Title: Penicillin-binding protein 4 (pbp4), Staphylococcus aureus

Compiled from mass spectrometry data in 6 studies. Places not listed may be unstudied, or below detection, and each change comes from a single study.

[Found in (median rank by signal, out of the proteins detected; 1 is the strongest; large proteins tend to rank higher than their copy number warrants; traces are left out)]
cultured cells	rank 660 of 1200 (5 studies, 490 to 1100)

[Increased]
Staphylococcus aureus USA300 Lac (JE2) cells | 6 µM L15 (5 h) vs DMSO | 2× (n=4)
Staphylococcus aureus JE2 (MRSA) cultures grown on agar | growth in milk vs growth on BHI | 4× (n=5)
Staphylococcus aureus JE2 (MRSA) cultures grown on agar | growth in milk vs growth on bovine serum | 5.1× (n=5)

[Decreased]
cells of Staphylococcus aureus USA300 LAC grown in TSB | 6 h vs 3 h of growth | 1.8× (n=4)
cells of Staphylococcus aureus USA300 LAC grown in TSB | 16 h vs 3 h of growth | 2.3× (n=4)
secreted proteins from Staphylococcus aureus USA300 LAC cultures grown in TSB | 6 h vs 3 h of growth | 1.6× (n=4)
secreted proteins from Staphylococcus aureus USA300 LAC cultures grown in TSB | 16 h vs 3 h of growth | 2.3× (n=4)